Neurospora crassa NCU01218 (Chalcone isomerase domain-containing protein) [F5HHM6]

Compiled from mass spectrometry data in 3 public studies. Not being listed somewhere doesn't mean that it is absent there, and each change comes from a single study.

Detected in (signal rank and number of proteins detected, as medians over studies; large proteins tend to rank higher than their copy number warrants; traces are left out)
  cultured cells  rank 1100 of 3200 (2 studies, 990 to 1200)
  mycelium  rank 1400 of 3600 (1 study)
  conidia  rank 1500 of 3600 (1 study)